## GLYMA_15G261900 – Phosphoglycerate kinase in Glycine max

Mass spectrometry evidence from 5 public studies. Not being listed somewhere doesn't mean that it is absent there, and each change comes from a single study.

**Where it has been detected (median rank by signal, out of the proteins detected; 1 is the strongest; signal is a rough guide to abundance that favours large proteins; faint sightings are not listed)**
- leaf  no. 8 of 1800 (3 studies, 4 to 20)
- leaf (Glycine max with Tetranychus urticae)  no. 15 of 840 (1 study)
- root  no. 1200 of 5500 (1 study)
- radicle  no. 1200 of 3100 (1 study)